**Bacillus subtilis argF Ornithine carbamoyltransferase**

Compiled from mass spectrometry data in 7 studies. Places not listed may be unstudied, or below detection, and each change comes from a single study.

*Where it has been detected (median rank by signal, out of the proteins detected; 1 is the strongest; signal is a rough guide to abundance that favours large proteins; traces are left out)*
pellicle biofilm  rank 210 of 2500 (1 study)
cultured cells  rank 360 of 1400 (4 studies, 200 to 760)
spores  rank 760 of 1800 (1 study)

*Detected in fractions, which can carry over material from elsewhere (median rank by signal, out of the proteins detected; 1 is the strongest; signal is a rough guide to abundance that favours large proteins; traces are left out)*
cultured cells, cytosol  rank 120 of 1100 (1 study)

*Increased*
transition phase vs late exponential phase, wild type [Bacillus subtilis 168 cells grown in LB]: 7.1x (n=4)

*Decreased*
60 min at 54 °C vs before heat shock, wild type [Bacillus subtilis cultures grown in LB medium at 37 °C]: 2.9x (n=3)
30 min at 54 °C vs before heat shock, ymcA deletion [Bacillus subtilis cultures grown in LB medium at 37 °C]: 1.9x (n=3)
60 min at 54 °C vs before heat shock, ymcA deletion [Bacillus subtilis cultures grown in LB medium at 37 °C]: 2.9x (n=3)
20 h vs 8 h of biofilm growth [pellicle biofilm of Bacillus subtilis NCIB 3610]: 2.4x (n=3)
32 h vs 8 h of biofilm growth [pellicle biofilm of Bacillus subtilis NCIB 3610]: 2.6x (n=3)